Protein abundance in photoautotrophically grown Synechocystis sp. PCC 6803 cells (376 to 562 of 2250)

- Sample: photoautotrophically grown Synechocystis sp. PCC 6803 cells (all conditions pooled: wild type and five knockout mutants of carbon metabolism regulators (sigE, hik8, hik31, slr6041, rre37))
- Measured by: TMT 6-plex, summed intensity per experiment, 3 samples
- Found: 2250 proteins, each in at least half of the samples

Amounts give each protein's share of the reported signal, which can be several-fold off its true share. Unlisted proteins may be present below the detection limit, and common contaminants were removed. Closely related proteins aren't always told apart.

| gene or accession | description | share (%) |
| --- | --- | --- |
| guaA | GMP synthase [glutamine-hydrolyzing] | 0.047 |
| psbU | Photosystem II extrinsic protein U | 0.047 |
| ppk | Polyphosphate kinase | 0.047 |
| cysC | Probable adenylyl-sulfate kinase | 0.047 |
| slr0600 | NADP-thioredoxin reductase | 0.047 |
| rpsU | Small ribosomal subunit protein bS21 | 0.047 |
| pgl | 6-phosphogluconolactonase | 0.047 |
| purQ | Phosphoribosylformylglycinamidine synthase subunit PurQ | 0.047 |
| mrp | Iron-sulfur cluster carrier protein | 0.046 |
| sll1033 | probable protein phosphatase | 0.046 |
| phaB | Acetoacetyl-CoA reductase | 0.046 |
| folD | Bifunctional protein FolD | 0.046 |
| sll1514 | 16.6 kDa small heat shock protein, molecular chaperone | 0.046 |
| sll0755 | Putative peroxiredoxin sll0755 | 0.046 |
| ppa | Inorganic pyrophosphatase | 0.045 |
| slr0876 | Slr0876 protein | 0.045 |
| rpsS | Small ribosomal subunit protein uS19 | 0.045 |
| hemE | Uroporphyrinogen decarboxylase | 0.045 |
| glmS | Glutamine--fructose-6-phosphate aminotransferase [isomerizing] | 0.045 |
| gpmI | 2,3-bisphosphoglycerate-independent phosphoglycerate mutase | 0.045 |
| ffh | Signal recognition particle protein | 0.045 |
| slr1410 | Uncharacterized WD repeat-containing protein slr1410 | 0.045 |
| asnS | Asparagine--tRNA ligase | 0.045 |
| sll0772 | Uncharacterized protein sll0772 | 0.044 |
| sll1053 | Sll1053 protein | 0.044 |
| purC | Phosphoribosylaminoimidazole-succinocarboxamide synthase | 0.044 |
| chlP | Geranylgeranyl diphosphate reductase | 0.044 |
| sll1594 | ndhF3 operon transcriptional regulator, LysR family protein | 0.044 |
| rpmE | Large ribosomal subunit protein bL31 | 0.043 |
| sll1143 | ATP-dependent helicase PcrA | 0.043 |
| slr0369 | RND multidrug efflux transporter | 0.043 |
| slr2004 | periplasmic protein, function unknown | 0.043 |
| sll0320 | probable ribonuclease D | 0.042 |
| sll5080 | non-heme chloroperoxidase | 0.042 |
| rpmI | Large ribosomal subunit protein bL35 | 0.042 |
| slr0039 | Uncharacterized protein slr0039 | 0.042 |
| slr0322 | two-component hybrid sensor and regulator | 0.042 |
| sll0934 | carboxysome formation protein CcmA | 0.042 |
| sll0048 | unknown protein | 0.042 |
| slr1334 | phosphoglucomutase/phosphomannomutase | 0.042 |
| secD | Protein translocase subunit SecD | 0.042 |
| sll1314 | putative C4-dicarboxylase binding protein, periplasmic protein | 0.042 |
| sll0923 | unknown protein | 0.042 |
| sll1221 | diaphorase subunit of the bidirectional hydrogenase | 0.041 |
| thiC | Phosphomethylpyrimidine synthase | 0.041 |
| sll0672 | cation-transporting p-type ATPase PacL | 0.041 |
| ycf39 | Photosystem II assembly factor Ycf39 | 0.041 |
| leuB | 3-isopropylmalate dehydrogenase | 0.041 |
| slr1161 | Slr1161 protein | 0.04 |
| rpsT | Small ribosomal subunit protein bS20 | 0.04 |
| slr0637 | Slr0637 protein | 0.04 |
| pyrG | CTP synthase | 0.039 |
| acpP | Acyl carrier protein | 0.039 |
| argB | Acetylglutamate kinase | 0.039 |
| fabF | 3-oxoacyl-[acyl-carrier-protein] synthase 2 | 0.039 |
| slr0841 | periplasmic protein, function unknown | 0.039 |
| ftsY | Signal recognition particle receptor FtsY | 0.039 |
| slr1924 | D-alanyl-D-alanine carboxypeptidase, periplasmic protein | 0.039 |
| sll0230 | UPF0045 protein sll0230 | 0.039 |
| vipp1 | Membrane-associated protein Vipp1 | 0.038 |
| sll1180 | toxin secretion ABC transporter ATP-binding protein | 0.038 |
| proA1 | Gamma-glutamyl phosphate reductase 1 | 0.038 |
| sll1307 | periplasmic protein, function unknown | 0.038 |
| sll1625 | succinate dehydrogenase iron- sulphur protein subunit | 0.038 |
| slr1299 | UDP-glucose dehydrogenase | 0.038 |
| cysK | Cysteine synthase | 0.038 |
| clpR | Putative ATP-dependent Clp protease proteolytic subunit-like | 0.037 |
| dfa4 | Putative diflavin flavoprotein A 4 | 0.037 |
| slr1740 | oligopeptide binding protein of ABC transporter | 0.037 |
| slr0606 | Slr0606 protein | 0.037 |
| argS | Arginine--tRNA ligase | 0.037 |
| slr2032 | hypothetical protein YCF23 | 0.037 |
| leuA | 2-isopropylmalate synthase | 0.037 |
| rpmH | Large ribosomal subunit protein bL34 | 0.037 |
| slr1940 | periplasmic protein, function unknown | 0.037 |
| slr1609 | long-chain-fatty-acid CoA ligase | 0.037 |
| atpC | ATP synthase epsilon chain | 0.037 |
| slr1140 | DegT/DnrJ/EryC1/StrS family protein | 0.036 |
| slr1277 | pilus assembly protein homologous to general secretion pathway protein D | 0.036 |
| ndhN | NAD(P)H-quinone oxidoreductase subunit N | 0.036 |
| gabD | Probable succinate-semialdehyde dehydrogenase [NADP(+)] | 0.036 |
| gltA | Citrate synthase | 0.036 |
| sll0209 | Long-chain acyl-[acyl-carrier-protein] reductase | 0.036 |
| slr0013 | Slr0013 protein | 0.036 |
| sll1892 | unknown protein | 0.036 |
| gshB | Glutathione synthetase | 0.036 |
| drgA | Protein DrgA | 0.035 |
| sll0781 | Sll0781 protein | 0.035 |
| glmU | Bifunctional protein GlmU | 0.035 |
| mtnP | S-methyl-5'-thioadenosine phosphorylase | 0.034 |
| slr0645 | Slr0645 protein | 0.034 |
| sll1343 | aminopeptidase | 0.034 |
| sll0224 | amino-acid ABC transporter binding protein | 0.034 |
| infC | Translation initiation factor IF-3 | 0.034 |
| hemC | Porphobilinogen deaminase | 0.034 |
| sll1530 | unknown protein | 0.034 |
| slr0237 | glycogen operon protein GlgX homolog | 0.034 |
| lpxA | Acyl-[acyl-carrier-protein]--UDP-N-acetylglucosamine O-acyltransferase | 0.034 |
| slr0825 | probable peptidase | 0.034 |
| atpF | ATP synthase subunit b | 0.034 |
| mtnA | Methylthioribose-1-phosphate isomerase | 0.033 |
| sll0039 | positive phototaxis protein, two-component response regulator CheY subfamily | 0.033 |
| sll1895 | Uncharacterized protein sll1895 | 0.033 |
| proC | Pyrroline-5-carboxylate reductase | 0.033 |
| slr0442 | unknown protein | 0.033 |
| mdh | Malate dehydrogenase | 0.033 |
| slr0821 | Putative sulfur carrier protein slr0821 | 0.033 |
| sll1641 | glutamate decarboxylase | 0.033 |
| sll0524 | Sll0524 protein | 0.033 |
| sll0446 | unknown protein | 0.033 |
| slr1034 | Thylakoid-associated single-stranded DNA-binding protein slr1034 | 0.033 |
| sll1682 | alanine dehydrogenase | 0.032 |
| chlM | Magnesium-protoporphyrin O-methyltransferase | 0.032 |
| nhaS3 | High-affinity Na(+)/H(+) antiporter NhaS3 | 0.032 |
| slr0659 | oligopeptidase A | 0.032 |
| slr0073 | two-component sensor histidine kinase | 0.032 |
| argD | Acetylornithine aminotransferase | 0.032 |
| psbP | CyanoP | 0.032 |
| sll0873 | Carboxyaminopropylagmatine decarboxylase | 0.032 |
| pyrE | Orotate phosphoribosyltransferase | 0.031 |
| ssl2595 | Ssl2595 protein | 0.031 |
| atpH | ATP synthase subunit delta | 0.031 |
| sll0208 | Aldehyde decarbonylase | 0.031 |
| slr1958 | unknown protein | 0.031 |
| slr0537 | Uncharacterized sugar kinase slr0537 | 0.031 |
| slr1847 | Nucleoid-associated protein slr1847 | 0.031 |
| phaA | Acetyl-CoA acetyltransferase | 0.031 |
| slr2101 | Slr2101 protein | 0.031 |
| ssl2781 | Ssl2781 protein | 0.031 |
| sll0596 | Sll0596 protein | 0.031 |
| rpmG | Large ribosomal subunit protein bL33 | 0.031 |
| slr2059 | iron-sulfur cluster binding protein homolog | 0.031 |
| slr1944 | periplasmic protein, function unknown | 0.031 |
| slr1407 | unknown protein | 0.03 |
| ssl1972 | UPF0367 protein ssl1972 | 0.03 |
| sll1929 | competence protein ComE | 0.03 |
| pheS | Phenylalanine--tRNA ligase alpha subunit | 0.03 |
| ndhJ | NAD(P)H-quinone oxidoreductase subunit J | 0.03 |
| slr0148 | Ferredoxin | 0.03 |
| hemB | Delta-aminolevulinic acid dehydratase | 0.03 |
| sll1089 | periplasmic protein, function unknown | 0.03 |
| ndhG | NAD(P)H-quinone oxidoreductase chain 6 | 0.03 |
| sll0830 | Elongation factor G-like protein | 0.03 |
| sll0173 | virginiamycin B hydrolase, periplasmic protein | 0.029 |
| sll1484 | type 2 NADH dehydrogenase | 0.029 |
| dnaJ1 | Chaperone protein DnaJ 1 | 0.029 |
| sll0602 | Sll0602 protein | 0.029 |
| cmpD | Bicarbonate transport ATP-binding protein CmpD | 0.029 |
| anmK | Anhydro-N-acetylmuramic acid kinase | 0.029 |
| cugP | UTP--glucose-1-phosphate uridylyltransferase | 0.029 |
| leuD | 3-isopropylmalate dehydratase small subunit | 0.029 |
| purF | Amidophosphoribosyltransferase | 0.029 |
| slr0151 | unknown protein | 0.029 |
| slr1962 | probable extracellular solute-binding protein | 0.029 |
| rpsR | Small ribosomal subunit protein bS18 | 0.029 |
| ggpS | Glucosylglycerol-phosphate synthase | 0.029 |
| bfrA | Bacterial ferritin | 0.029 |
| slr1557 | Slr1557 protein | 0.029 |
| slr1900 | Slr1900 protein | 0.028 |
| glyQ | Glycine--tRNA ligase alpha subunit | 0.028 |
| slr0782 | L-amino acid dehydrogenase | 0.028 |
| pdxJ | Pyridoxine 5'-phosphate synthase | 0.028 |
| slr0708 | periplasmic protein, function unknown | 0.028 |
| sll1735 | Uncharacterized protein sll1735 | 0.028 |
| gcvH | Glycine cleavage system H protein | 0.028 |
| gap1 | Glyceraldehyde-3-phosphate dehydrogenase 1 | 0.028 |
| slr1067 | UDP-glucose 4-epimerase | 0.028 |
| metG | Methionine--tRNA ligase | 0.028 |
| ssl2148 | Ssl2148 protein | 0.028 |
| ispH | 4-hydroxy-3-methylbut-2-enyl diphosphate reductase | 0.028 |
| proA2 | Gamma-glutamyl phosphate reductase 2 | 0.028 |
| sll0274 | Sll0274 protein | 0.028 |
| sll0067 | glutathione S-transferase | 0.028 |
| slr1658 | unknown protein | 0.027 |
| sll1290 | Uncharacterized ribonuclease sll1290 | 0.027 |
| slr1624 | Slr1624 protein | 0.027 |
| ackA | Acetate kinase | 0.027 |
| hisA | 1-(5-phosphoribosyl)-5-[(5-phosphoribosylamino)methylideneamino] imidazole-4-carboxamide isomerase | 0.027 |
| slr1322 | Metalloprotease slr1322 | 0.027 |
| sll1358 | putative oxalate decarboxylase, periplasmic protein | 0.027 |
| sll0997 | Probable thylakoid lumen protein sll0997 | 0.027 |
| slr0075 | Probable ATP-dependent transporter slr0075 | 0.027 |
| slr1160 | periplasmic protein, function unknown | 0.027 |
| slr1615 | perosamine synthetase | 0.027 |
| sll1305 | probable hydrolase | 0.027 |
| sll1949 | unknown protein | 0.027 |
| pcyA | Phycocyanobilin:ferredoxin oxidoreductase | 0.027 |